**Asymmetric dimethylarginine**

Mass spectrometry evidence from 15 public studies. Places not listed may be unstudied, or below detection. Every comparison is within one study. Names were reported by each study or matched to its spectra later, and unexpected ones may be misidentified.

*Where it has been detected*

* liver (Mus musculus) [3 studies]
* cerebrospinal fluid (Mus musculus) [3 studies]
* urine (Homo sapiens) [2 studies]
* K562 cells (Homo sapiens) [2 studies]
* kidney (Mus musculus) [2 studies]
* embryo (Danio rerio) [1 study]
* blood (Homo sapiens) [1 study]
* blood plasma (Homo sapiens) [1 study]
* CAR-T cells (Homo sapiens) [1 study]
* SEM cells (Homo sapiens) [1 study]
* cerebrospinal fluid (Homo sapiens) [1 study]
* NALM-6 cells (Homo sapiens) [1 study]
* choroid plexus (Mus musculus) [1 study]
* blood plasma (Mus musculus) [1 study]
* brain (Mus musculus) [1 study]
* heart (Mus musculus) [1 study]
* liver (Rattus norvegicus) [1 study]

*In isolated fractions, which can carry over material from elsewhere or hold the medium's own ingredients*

* CAR-T cells, culture medium (Homo sapiens) [1 study]
* culture medium (Mus musculus) [1 study]

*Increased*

* cerebrospinal fluid of adult NOD-SCID mice; CNS leukemia vs healthy control: 3.1x (n=4)
* Tumor Interstitial Fluid Medium (TIFM) for culturing mouse pancreatic ductal adenocarcinoma cells; spent medium after 24 h with cells vs unspent medium, in TIFM: 9.8x (n=6)
* human NALM6 B-cell acute lymphoblastic leukemia cells; BCS copper chelation (6-8 days) vs vehicle: 2.6x (n=3)

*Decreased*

* cerebrospinal fluid of pediatric acute lymphoblastic leukemia patients; day 18 of induction therapy (including pegylated asparaginase) vs diagnosis before treatment: 2.1x (n=57)